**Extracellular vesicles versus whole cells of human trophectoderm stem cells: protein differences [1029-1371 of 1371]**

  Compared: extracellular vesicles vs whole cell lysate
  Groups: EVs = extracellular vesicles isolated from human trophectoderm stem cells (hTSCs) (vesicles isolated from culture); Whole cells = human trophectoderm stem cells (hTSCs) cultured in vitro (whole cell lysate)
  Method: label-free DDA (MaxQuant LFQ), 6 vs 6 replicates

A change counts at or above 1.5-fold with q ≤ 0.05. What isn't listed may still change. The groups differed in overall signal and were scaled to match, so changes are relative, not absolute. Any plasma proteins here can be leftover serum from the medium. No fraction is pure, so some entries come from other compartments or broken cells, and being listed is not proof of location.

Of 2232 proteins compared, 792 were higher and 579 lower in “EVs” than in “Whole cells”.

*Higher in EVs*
TRIO and F-actin-binding protein (TRIOBP) [Q9H2D6]: 2.1×; Annexin A3 (ANXA3) [P12429]: 2.1×; 14-3-3 protein eta (YWHAH) [Q04917]: 2.1×; E3 ubiquitin-protein ligase CHIP (STUB1) [Q9UNE7]: 2.1×; Cofilin-2 (CFL2) [Q9Y281]: 2.1×; Protein mono-ADP-ribosyltransferase PARP9 (PARP9) [Q8IXQ6]: 2.1×; Serpin B6 (SERPINB6) [P35237]: 2.1×; Synaptophysin-like protein 1 (SYPL1) [Q16563]: 2.1×; Major vault protein (MVP) [Q14764]: 2.1×; Ras-related protein Rab-1B (RAB1B/RAB1C) [Q9H0U4]: 2.1×; Serine/threonine-protein kinase N1 (PKN1) [Q16512]: 2.1×; Ras GTPase-activating protein 1 (RASA1) [P20936]: 2.1×; Calmodulin-3 (CALM3/CALM2/CALM1) [P0DP25]: 2.1×; Annexin A11 (ANXA11) [P50995]: 2.1×; S-formylglutathione hydrolase (ESD) [P10768]: 2.1×; UDP-glucose 4-epimerase (GALE) [Q14376]: 2.1×; Ras-related protein Rab-43 (RAB43) [Q86YS6]: 2.1×; Clusterin (CLU) [P10909]: 2.1×; Tensin-3 (TNS3) [Q68CZ2]: 2.1×; Focal adhesion kinase 1 (PTK2) [Q05397]: 2.1×; Ras suppressor protein 1 (RSU1) [Q15404]: 2.1×; Cullin-1 (CUL1) [Q13616]: 2×; Large ribosomal subunit protein uL22 (RPL17) [P18621]: 2×; Ras GTPase-activating-like protein IQGAP1 (IQGAP1) [P46940]: 2×; Calcium-regulated heat-stable protein 1 (CARHSP1) [Q9Y2V2]: 2×; ATP-dependent 6-phosphofructokinase, liver type (PFKL) [P17858]: 2×; Aminoacyl tRNA synthase complex-interacting multifunctional protein 2 (AIMP2) [Q13155]: 2×; Ras-related protein Rab-21 (RAB21) [Q9UL25]: 2×; IST1 homolog (IST1) [P53990]: 2×; Ras-related protein Rab-3D (RAB3D) [O95716]: 2×.
Epsin-2 (EPN2) [O95208]: 2×; SH3 domain-binding glutamic acid-rich-like protein 3 (SH3BGRL3) [Q9H299]: 2×; Exocyst complex component 8 (EXOC8) [Q8IYI6]: 2×; Twinfilin-2 (TWF2) [Q6IBS0]: 2×; COMM domain-containing protein 4 (COMMD4) [Q9H0A8]: 2×; Actin-related protein 2/3 complex subunit 2 (ARPC2) [O15144]: 2×; DnaJ homolog subfamily C member 5 (DNAJC5) [Q9H3Z4]: 2×; Annexin A2 (ANXA2/ANXA2P2) [P07355]: 2×; NAD(P)H dehydrogenase [quinone] 1 (NQO1) [P15559]: 2×; Prefoldin subunit 3 (VBP1) [P61758]: 2×; Vesicle-associated membrane protein 2 (VAMP2) [P63027]: 2×; TBC1 domain family member 9B (TBC1D9B) [Q66K14]: 2×; Thioredoxin (TXN) [P10599]: 2×; Ankycorbin (RAI14) [Q9P0K7]: 2×; Serine/threonine-protein phosphatase PP1-alpha catalytic subunit (PPP1CA) [P62136]: 2×; Cytoplasmic dynein 1 heavy chain 1 (DYNC1H1) [Q14204]: 2×; Protein farnesyltransferase/geranylgeranyltransferase type-1 subunit alpha (FNTA) [P49354]: 2×; Ras-related protein Rab-2A (RAB2A) [P61019]: 1.9×; Ubiquitin-conjugating enzyme E2 L3 (UBE2L3) [P68036]: 1.9×; Serine/threonine-protein kinase A-Raf (ARAF) [P10398]: 1.9×; Gamma-enolase (ENO2) [P09104]: 1.9×; Malate dehydrogenase, cytoplasmic (MDH1) [P40925]: 1.9×; Tumor susceptibility gene 101 protein (TSG101) [Q99816]: 1.9×; Interferon-induced transmembrane protein 3 (IFITM3) [E9PS44]: 1.9×; Talin-2 (TLN2) [Q9Y4G6]: 1.9×; Exocyst complex component 3 (EXOC3) [O60645]: 1.9×; ADP-ribosylation factor-like protein 3 (ARL3) [P36405]: 1.9×; Protein mono-ADP-ribosyltransferase PARP4 (PARP4) [Q9UKK3]: 1.9×; Secretory carrier-associated membrane protein 2 (SCAMP2) [O15127]: 1.9×; Collagen alpha-2(IV) chain (COL4A2) [P08572]: 1.9×.
Peroxiredoxin-6 (PRDX6) [P30041]: 1.9×; Oncostatin-M-specific receptor subunit beta (OSMR) [Q99650]: 1.9×; von Willebrand factor A domain-containing protein 5A (VWA5A) [O00534]: 1.9×; 14 kDa phosphohistidine phosphatase (PHPT1) [Q9NRX4]: 1.9×; Ras-related protein Rab-14 (RAB14) [P61106]: 1.9×; Isocitrate dehydrogenase [NADP] cytoplasmic (IDH1) [O75874]: 1.9×; Serine/threonine-protein kinase MARK2 (MARK2) [Q7KZI7]: 1.9×; Actin-related protein 2 (ACTR2) [P61160]: 1.9×; Tubulin beta-3 chain (TUBB3) [Q13509]: 1.9×; BRO1 domain-containing protein BROX (BROX) [Q5VW32]: 1.9×; DnaJ homolog subfamily A member 2 (DNAJA2) [O60884]: 1.9×; Protein CutA (CUTA) [O60888]: 1.9×; Copine-1 (CPNE1) [Q99829]: 1.9×; Large ribosomal subunit protein eL38 (RPL38) [P63173]: 1.8×; SH2 domain-containing protein 4A (SH2D4A) [Q9H788]: 1.8×; E3 ubiquitin-protein ligase NEDD4 (NEDD4) [P46934]: 1.8×; Phosphatidylinositol transfer protein beta isoform (PITPNB) [P48739]: 1.8×; Hypoxanthine-guanine phosphoribosyltransferase (HPRT1) [P00492]: 1.8×; Rho-associated protein kinase 1 (ROCK1) [Q13464]: 1.8×; Bifunctional coenzyme A synthase (COASY) [Q13057]: 1.8×; Neurofibromin (NF1) [P21359]: 1.8×; Gasdermin-D (GSDMD) [P57764]: 1.8×; Epsin-1 (EPN1) [Q9Y6I3]: 1.8×; Glutamate--cysteine ligase regulatory subunit (GCLM) [P48507]: 1.8×; Fascin (FSCN1) [Q16658]: 1.8×; Tubulin alpha-1A chain (TUBA1A/TUBA3D/TUBA3C/…) [Q71U36]: 1.8×; Ras-related protein Rab-1A (RAB1A) [P62820]: 1.8×; Protein kinase C and casein kinase substrate in neurons protein 2 (PACSIN2) [Q9UNF0]: 1.8×; Fibronectin (FN1) [P02751]: 1.8×; Arf-GAP with GTPase, ANK repeat and PH domain-containing protein 3 (AGAP3) [Q96P47]: 1.8×.
Alpha-parvin (PARVA) [Q9NVD7]: 1.8×; Cystatin-B (CSTB) [P04080]: 1.8×; Transforming growth factor-beta-induced protein ig-h3 (TGFBI) [Q15582]: 1.8×; Glyceraldehyde-3-phosphate dehydrogenase (GAPDH) [P04406]: 1.8×; Diacylglycerol kinase alpha (DGKA) [P23743]: 1.8×; Serine/threonine-protein phosphatase 2A catalytic subunit beta isoform (PPP2CB) [P62714]: 1.8×; Coiled-coil and C2 domain-containing protein 1B (CC2D1B) [Q5T0F9]: 1.8×; Cullin-2 (CUL2) [Q13617]: 1.8×; Serine/threonine-protein phosphatase 2A 56 kDa regulatory subunit gamma isoform (PPP2R5C) [Q13362]: 1.8×; Protein-glutamine gamma-glutamyltransferase 2 (TGM2) [P21980]: 1.8×; Programmed cell death 6-interacting protein (PDCD6IP) [Q8WUM4]: 1.8×; Acetyl-CoA acetyltransferase, cytosolic (ACAT2) [Q9BWD1]: 1.7×; BAG family molecular chaperone regulator 5 (BAG5) [Q9UL15]: 1.7×; Rab GDP dissociation inhibitor alpha (GDI1) [P31150]: 1.7×; Hypoxia-inducible factor 1-alpha inhibitor (HIF1AN) [Q9NWT6]: 1.7×; Nicotinate-nucleotide pyrophosphorylase [carboxylating] (QPRT) [Q15274]: 1.7×; F-actin-capping protein subunit beta (CAPZB) [B1AK88]: 1.7×; Synaptic vesicle membrane protein VAT-1 homolog-like (VAT1L) [Q9HCJ6]: 1.7×; Intermembrane lipid transfer protein VPS13C (VPS13C) [Q709C8]: 1.7×; Barrier-to-autointegration factor (BANF1) [O75531]: 1.7×; Unconventional myosin-Va (MYO5A) [Q9Y4I1]: 1.7×; Aldehyde dehydrogenase 1A1 (ALDH1A1) [P00352]: 1.7×; Actin, alpha cardiac muscle 1 (ACTC1/ACTA1) [P68032]: 1.7×; 14-3-3 protein beta/alpha (YWHAB) [P31946]: 1.7×; TBC1 domain family member 2A (TBC1D2) [Q9BYX2]: 1.7×; Delta-aminolevulinic acid dehydratase (ALAD) [P13716]: 1.7×; Thioredoxin domain-containing protein 17 (TXNDC17) [Q9BRA2]: 1.7×; Platelet-activating factor acetylhydrolase IB subunit alpha2 (PAFAH1B2) [P68402]: 1.7×; Spermine synthase (SMS) [P52788]: 1.7×; Ubiquitin-associated and SH3 domain-containing protein B (UBASH3B) [Q8TF42]: 1.7×.
Ras-related protein Rab-32 (RAB32) [Q13637]: 1.7×; Galactose mutarotase (GALM) [Q96C23]: 1.7×; Casein kinase I isoform alpha (CSNK1A1) [P48729]: 1.7×; Peptidyl-prolyl cis-trans isomerase NIMA-interacting 1 (PIN1) [Q13526]: 1.7×; Calpain-2 catalytic subunit (CAPN2) [P17655]: 1.7×; Zinc finger CCCH-type antiviral protein 1-like (ZC3HAV1L) [Q96H79]: 1.7×; Pleckstrin homology-like domain family B member 1 (PHLDB1) [Q86UU1]: 1.7×; Calpain-1 catalytic subunit (CAPN1) [P07384]: 1.7×; Eukaryotic translation initiation factor 5 (EIF5) [P55010]: 1.7×; Rho-associated protein kinase 2 (ROCK2) [O75116]: 1.6×; Ras-related protein Rab-4B (RAB4B) [P61018]: 1.6×; Rho guanine nucleotide exchange factor 12 (ARHGEF12) [Q9NZN5]: 1.6×; Serine/threonine-protein kinase OSR1 (OXSR1) [O95747]: 1.6×; Protein-L-isoaspartate(D-aspartate) O-methyltransferase (PCMT1) [P22061]: 1.6×; Beta-centractin (ACTR1B) [P42025]: 1.6×; AP-2 complex subunit alpha-1 (AP2A1) [O95782]: 1.6×; Peptidyl-prolyl cis-trans isomerase A (PPIA) [P62937]: 1.6×; D-dopachrome decarboxylase (DDT/DDTL) [P30046]: 1.6×; Eukaryotic peptide chain release factor GTP-binding subunit ERF3A (GSPT1) [P15170]: 1.6×; Large ribosomal subunit protein eL6 (RPL6) [Q02878]: 1.6×; Syntaxin-7 (STX7) [O15400]: 1.6×; Serine/threonine-protein phosphatase 2A 56 kDa regulatory subunit delta isoform (PPP2R5D) [Q14738]: 1.6×; Ras-related protein Rab-18 (RAB18) [Q9NP72]: 1.6×; Actin-related protein 2/3 complex subunit 5-like protein (ARPC5L) [Q9BPX5]: 1.6×; Trifunctional purine biosynthetic protein adenosine-3 (GART) [P22102]: 1.6×; N-terminal Xaa-Pro-Lys N-methyltransferase 1 (NTMT1) [Q9BV86]: 1.6×; EMILIN-1 (EMILIN1) [Q9Y6C2]: 1.6×; Dynein light chain Tctex-type 1 (DYNLT1) [P63172]: 1.6×; Huntingtin-interacting protein 1 (HIP1) [O00291]: 1.6×; Cullin-3 (CUL3) [Q13618]: 1.6×.
Glutathione S-transferase Mu 3 (GSTM3) [P21266]: 1.6×; MMS19 nucleotide excision repair protein homolog (MMS19) [Q96T76]: 1.6×; Cytoglobin (CYGB) [Q8WWM9]: 1.6×; TRPM8 channel-associated factor 1 (TCAF1) [Q9Y4C2]: 1.6×; Vinexin (SORBS3) [O60504]: 1.6×; Syntaxin-binding protein 5 (STXBP5) [Q5T5C0]: 1.6×; E3 ubiquitin-protein ligase LRSAM1 (LRSAM1) [Q6UWE0]: 1.6×; 26S proteasome non-ATPase regulatory subunit 10 (PSMD10) [O75832]: 1.6×; Disks large-associated protein 4 (DLGAP4) [Q9Y2H0]: 1.6×; Actin-related protein 3 (ACTR3) [P61158]: 1.6×; Adenylate kinase isoenzyme 1 (AK1) [P00568]: 1.6×; 6-phosphogluconate dehydrogenase, decarboxylating (PGD) [P52209]: 1.6×; Protein NDRG3 (NDRG3) [Q9UGV2]: 1.6×; Unconventional myosin-Ie (MYO1E) [Q12965]: 1.6×; N-acetyl-D-glucosamine kinase (NAGK) [Q9UJ70]: 1.5×; Small ribosomal subunit protein eS7 (RPS7) [P62081]: 1.5×; Rabankyrin-5 (ANKFY1) [Q9P2R3]: 1.5×; Ras-related protein Rab-6A (RAB6A) [P20340]: 1.5×; Ubiquitin carboxyl-terminal hydrolase 5 (USP5) [P45974]: 1.5×; TRPM8 channel-associated factor 2 (TCAF2) [A6NFQ2]: 1.5×; Aldo-keto reductase family 1 member C1 (AKR1C1/AKR1C2) [Q04828]: 1.5×; Casein kinase II subunit alpha (CSNK2A1/CSNK2A3) [P68400]: 1.5×; Tyrosine-protein kinase CSK (CSK) [P41240]: 1.5×; Adenylosuccinate lyase (ADSL) [P30566]: 1.5×; Large ribosomal subunit protein eL14 (RPL14) [P50914]: 1.5×; Protein LZIC (LZIC) [Q8WZA0]: 1.5×; Breast cancer anti-estrogen resistance protein 1 (BCAR1) [P56945]: 1.5×; Collagen alpha-1(V) chain (COL5A1) [P20908]: 1.5×; Cytoplasmic aconitate hydratase (ACO1) [P21399]: 1.5×; Dynactin subunit 1 (DCTN1) [Q14203]: 1.5×.
Glia maturation factor beta (GMFB) [P60983]: 1.5×; Transcriptional activator protein Pur-alpha (PURA) [Q00577]: 1.5×; SH2/SH3 adapter protein NCK1 (NCK1) [P16333]: 1.5×; F-actin-capping protein subunit alpha-1 (CAPZA1) [P52907]: 1.5×; Cytoplasmic dynein 1 intermediate chain 2 (DYNC1I2) [Q13409]: 1.5×; NIF3-like protein 1 (NIF3L1) [Q9GZT8]: 1.5×; Protein kinase C alpha type (PRKCA) [P17252]: 1.5×.

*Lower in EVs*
Transgelin (TAGLN) [Q01995]: 1.9×; Polyadenylate-binding protein 4 (PABPC4) [Q13310]: 1.9×; Complement component 1 Q subcomponent-binding protein, mitochondrial (C1QBP) [Q07021]: 1.9×; Caveolae-associated protein 1 (CAVIN1) [Q6NZI2]: 1.9×; Collagen alpha-1(III) chain (COL3A1) [P02461]: 1.9×; Eukaryotic translation initiation factor 3 subunit C (EIF3C/EIF3CL) [Q99613]: 1.9×; Hypoxia up-regulated protein 1 (HYOU1) [Q9Y4L1]: 1.9×; 26S proteasome regulatory subunit 7 (PSMC2) [P35998]: 1.9×; Non-selective voltage-gated ion channel VDAC1 (VDAC1) [P21796]: 1.8×; Protein transport protein Sec24C (SEC24C) [P53992]: 1.8×; Ubiquitin carboxyl-terminal hydrolase 7 (USP7) [Q93009]: 1.8×; Calreticulin (CALR) [P27797]: 1.8×; Peptidyl-prolyl cis-trans isomerase-like 1 (PPIL1) [Q9Y3C6]: 1.8×; Prolyl 3-hydroxylase 3 (P3H3) [Q8IVL6]: 1.8×; Small ribosomal subunit protein eS4, X isoform (RPS4X) [P62701]: 1.8×; 2',5'-phosphodiesterase 12 (PDE12) [Q6L8Q7]: 1.8×; Jupiter microtubule associated homolog 1 (JPT1) [Q9UK76]: 1.8×; UDP-glucose:glycoprotein glucosyltransferase 1 (UGGT1) [Q9NYU2]: 1.8×; Small ribosomal subunit protein RACK1 (RACK1) [P63244]: 1.8×; UBX domain-containing protein 4 (UBXN4) [Q92575]: 1.8×; Septin-6 (SEPTIN6) [Q14141]: 1.8×.
Nuclear protein localization protein 4 homolog (NPLOC4) [Q8TAT6]: 1.8×; Eukaryotic translation initiation factor 3 subunit D (EIF3D) [O15371]: 1.8×; Dolichyl-diphosphooligosaccharide--protein glycosyltransferase 48 kDa subunit (DDOST) [P39656]: 1.8×; Large ribosomal subunit protein eL24 (RPL24) [P83731]: 1.8×; Pyruvate dehydrogenase E1 component subunit alpha, somatic form, mitochondrial (PDHA1) [P08559]: 1.8×; Neutral cholesterol ester hydrolase 1 (NCEH1) [Q6PIU2]: 1.8×; Very-long-chain (3R)-3-hydroxyacyl-CoA dehydratase 3 (HACD3) [Q9P035]: 1.8×; Endoplasmic reticulum resident protein 44 (ERP44) [Q9BS26]: 1.8×; 26S proteasome non-ATPase regulatory subunit 14 (PSMD14) [O00487]: 1.8×; Ubiquitin-conjugating enzyme E2 variant 2 (UBE2V2) [Q15819]: 1.8×; Striatin-3 (STRN3) [Q13033]: 1.8×; Eukaryotic translation initiation factor 2 subunit 3 (EIF2S3/EIF2S3B) [P41091]: 1.8×; Erlin-2 (ERLIN2) [O94905]: 1.8×; Extended synaptotagmin-2 (ESYT2) [A0FGR8]: 1.8×; U6 snRNA-associated Sm-like protein LSm3 (LSM3) [P62310]: 1.8×; Eukaryotic translation initiation factor 3 subunit F (EIF3F) [O00303]: 1.8×; Protein sel-1 homolog 1 (SEL1L) [Q9UBV2]: 1.8×; Tropomyosin beta chain (TPM2) [P07951]: 1.8×; Programmed cell death protein 5 (PDCD5) [O14737]: 1.8×; Eukaryotic translation initiation factor 3 subunit E (EIF3E) [P60228]: 1.8×; Protein TFG (TFG) [Q92734]: 1.8×.
Insulin-like growth factor 2 mRNA-binding protein 2 (IGF2BP2) [Q9Y6M1]: 1.8×; ATP-dependent RNA helicase DDX19A (DDX19A) [Q9NUU7]: 1.8×; Filamin-B (FLNB) [O75369]: 1.8×; 10 kDa heat shock protein, mitochondrial (HSPE1) [P61604]: 1.8×; Hexokinase-2 (HK2) [P52789]: 1.8×; Oxaloacetate tautomerase FAHD1, mitochondrial (FAHD1) [Q6P587]: 1.8×; U6 snRNA-associated Sm-like protein LSm2 (LSM2) [Q9Y333]: 1.8×; Polyadenylate-binding protein 1 (PABPC1) [P11940]: 1.7×; Gem-associated protein 5 (GEMIN5) [Q8TEQ6]: 1.7×; Heat shock protein beta-1 (HSPB1) [P04792]: 1.7×; Leucyl-cystinyl aminopeptidase (LNPEP) [Q9UIQ6]: 1.7×; RNA-splicing ligase RtcB homolog (RTCB) [Q9Y3I0]: 1.7×; Bifunctional glutamate/proline--tRNA ligase (EPRS1) [P07814]: 1.7×; Tubulin beta-2A chain (TUBB2A) [Q13885]: 1.7×; DnaJ homolog subfamily B member 4 (DNAJB4) [Q9UDY4]: 1.7×; CAAX prenyl protease 1 homolog (ZMPSTE24) [O75844]: 1.7×; Ras GTPase-activating protein-binding protein 1 (G3BP1) [Q13283]: 1.7×; 28 kDa heat- and acid-stable phosphoprotein (PDAP1) [Q13442]: 1.7×; ELKS/Rab6-interacting/CAST family member 1 (ERC1) [Q8IUD2]: 1.7×; ATP-dependent DNA/RNA helicase DHX36 (DHX36) [Q9H2U1]: 1.7×; ATP-dependent RNA helicase DDX1 (DDX1) [Q92499]: 1.7×.
CD2-associated protein (CD2AP) [Q9Y5K6]: 1.7×; Proliferation-associated protein 2G4 (PA2G4) [Q9UQ80]: 1.7×; Lanosterol synthase (LSS) [P48449]: 1.7×; Signal recognition particle subunit SRP72 (SRP72) [O76094]: 1.7×; Translocon-associated protein subunit alpha (SSR1) [P43307]: 1.7×; E3 ubiquitin-protein ligase UBR4 (UBR4) [Q5T4S7]: 1.7×; Translocon-associated protein subunit delta (SSR4) [P51571]: 1.7×; Myosin regulatory light polypeptide 9 (MYL9) [P24844]: 1.7×; Putative lipid scramblase CLPTM1 (CLPTM1) [O96005]: 1.7×; Prefoldin subunit 4 (PFDN4) [Q9NQP4]: 1.7×; Exportin-2 (CSE1L) [P55060]: 1.7×; N-myc-interactor (NMI) [Q13287]: 1.7×; T-complex protein 1 subunit delta (CCT4) [P50991]: 1.7×; GDH/6PGL endoplasmic bifunctional protein (H6PD) [O95479]: 1.7×; Protein disulfide-isomerase (P4HB) [P07237]: 1.7×; Large ribosomal subunit protein uL10 (RPLP0) [P05388]: 1.7×; Endoplasmic reticulum metallopeptidase 1 (ERMP1) [Q7Z2K6]: 1.7×; Constitutive coactivator of PPAR-gamma-like protein 1 (FAM120A) [Q9NZB2]: 1.7×; Aspartyl/asparaginyl beta-hydroxylase (ASPH) [Q12797]: 1.7×; Mitochondrial import receptor subunit TOM34 (TOMM34) [Q15785]: 1.7×; Heat shock 70 kDa protein 1B (HSPA1B/HSPA1A) [P0DMV9]: 1.7×.
N-alpha-acetyltransferase 10 (NAA10) [P41227]: 1.7×; ATP-binding cassette sub-family F member 1 (ABCF1) [Q8NE71]: 1.7×; Protein-lysine 6-oxidase (LOX) [P28300]: 1.7×; Serpin H1 (SERPINH1) [P50454]: 1.6×; CLIP-associating protein 1 (CLASP1) [Q7Z460]: 1.6×; N-alpha-acetyltransferase 50 (NAA50) [Q9GZZ1]: 1.6×; Ran-specific GTPase-activating protein (RANBP1) [P43487]: 1.6×; AP-3 complex subunit delta-1 (AP3D1) [O14617]: 1.6×; Parkinson disease protein 7 (PARK7) [Q99497]: 1.6×; Cysteine and glycine-rich protein 1 (CSRP1) [P21291]: 1.6×; Coatomer subunit epsilon (COPE) [O14579]: 1.6×; Peptidyl-tRNA hydrolase 2, mitochondrial (PTRH2) [Q9Y3E5]: 1.6×; Septin-9 (SEPTIN9) [Q9UHD8]: 1.6×; NudC domain-containing protein 3 (NUDCD3) [Q8IVD9]: 1.6×; C-Jun-amino-terminal kinase-interacting protein 4 (SPAG9) [O60271]: 1.6×; Sarcoplasmic/endoplasmic reticulum calcium ATPase 2 (ATP2A2) [P16615]: 1.6×; Prolyl 3-hydroxylase 1 (P3H1) [Q32P28]: 1.6×; G1/S-specific cyclin-D1 (CCND1) [P24385]: 1.6×; Small ribosomal subunit protein uS4 (RPS9) [P46781]: 1.6×; Secretory carrier-associated membrane protein 3 (SCAMP3) [O14828]: 1.6×; Nascent polypeptide-associated complex subunit alpha (NACA) [Q13765]: 1.6×.
Elongin-C (ELOC) [Q15369]: 1.6×; Oxysterol-binding protein-related protein 8 (OSBPL8) [Q9BZF1]: 1.6×; Non-selective voltage-gated ion channel VDAC3 (VDAC3) [Q9Y277]: 1.6×; Protein transport protein Sec23B (SEC23B) [Q15437]: 1.6×; Large ribosomal subunit protein eL33 (RPL35A) [P18077]: 1.6×; Protein NipSnap homolog 1 (NIPSNAP1) [Q9BPW8]: 1.6×; Dolichyl-diphosphooligosaccharide--protein glycosyltransferase subunit STT3B (STT3B) [Q8TCJ2]: 1.6×; Transgelin-2 (TAGLN2) [P37802]: 1.6×; Proteasome adapter and scaffold protein ECM29 (ECPAS) [Q5VYK3]: 1.6×; Triokinase/FMN cyclase (TKFC) [Q3LXA3]: 1.6×; Methionine aminopeptidase 2 (METAP2) [P50579]: 1.6×; GTP:AMP phosphotransferase AK3, mitochondrial (AK3) [Q9UIJ7]: 1.6×; Tyrosine-protein phosphatase non-receptor type 1 (PTPN1) [P18031]: 1.6×; eIF5-mimic protein 2 (BZW1) [Q7L1Q6]: 1.6×; Alpha-aminoadipic semialdehyde dehydrogenase (ALDH7A1) [P49419]: 1.6×; Gamma-tubulin complex component 2 (TUBGCP2) [Q9BSJ2]: 1.6×; Developmentally-regulated GTP-binding protein 1 (DRG1) [Q9Y295]: 1.6×; Large ribosomal subunit protein uL18 (RPL5) [P46777]: 1.5×; Sorting nexin-1 (SNX1) [Q13596]: 1.5×; Transitional endoplasmic reticulum ATPase (VCP) [P55072]: 1.5×; Vesicular integral-membrane protein VIP36 (LMAN2) [Q12907]: 1.5×.
182 kDa tankyrase-1-binding protein (TNKS1BP1) [Q9C0C2]: 1.5×; Bifunctional 3'-phosphoadenosine 5'-phosphosulfate synthase 1 (PAPSS1) [O43252]: 1.5×; Ubiquitin-conjugating enzyme E2 Z (UBE2Z) [Q9H832]: 1.5×; Fatty acid-binding protein 5 (FABP5) [Q01469]: 1.5×; Golgi-specific brefeldin A-resistance guanine nucleotide exchange factor 1 (GBF1) [Q92538]: 1.5×; Nucleosome assembly protein 1-like 4 (NAP1L4) [Q99733]: 1.5×; Sterol-4-alpha-carboxylate 3-dehydrogenase, decarboxylating (NSDHL) [Q15738]: 1.5×; 26S proteasome regulatory subunit 10B (PSMC6) [P62333]: 1.5×; S-adenosylmethionine synthase isoform type-2 (MAT2A) [P31153]: 1.5×; Cytochrome b-c1 complex subunit 2, mitochondrial (UQCRC2) [P22695]: 1.5×; Dolichyl-diphosphooligosaccharide--protein glycosyltransferase subunit 1 (RPN1) [P04843]: 1.5×; Ran GTPase-activating protein 1 (RANGAP1) [P46060]: 1.5×; Leucine--tRNA ligase, cytoplasmic (LARS1) [Q9P2J5]: 1.5×; Anamorsin (CIAPIN1) [Q6FI81]: 1.5×; Prolyl 4-hydroxylase subunit alpha-1 (P4HA1) [P13674]: 1.5×; BRCA2 and CDKN1A-interacting protein (BCCIP) [Q9P287]: 1.5×; Cytochrome b-c1 complex subunit Rieske, mitochondrial (UQCRFS1/UQCRFS1P1) [P47985]: 1.5×; Type-1 angiotensin II receptor-associated protein (AGTRAP) [Q6RW13]: 1.5×; Sequestosome-1 (SQSTM1) [Q13501]: 1.5×; ER membrane protein complex subunit 1 (EMC1) [Q8N766]: 1.5×; Centromere/kinetochore protein zw10 homolog (ZW10) [O43264]: 1.5×.
Proteasome subunit alpha type-5 (PSMA5) [P28066]: 1.5×; Eukaryotic translation initiation factor 5B (EIF5B) [O60841]: 1.5×; Transmembrane protein 43 (TMEM43) [Q9BTV4]: 1.5×; Nucleosome assembly protein 1-like 1 (NAP1L1) [P55209]: 1.5×; L-xylulose reductase (DCXR) [Q7Z4W1]: 1.5×; Dynein axonemal assembly factor 5 (DNAAF5) [Q86Y56]: 1.5×; Extended synaptotagmin-1 (ESYT1) [Q9BSJ8]: 1.5×; Cyclin-dependent kinase 1 (CDK1) [P06493]: 1.5×; AH receptor-interacting protein (AIP) [O00170]: 1.5×.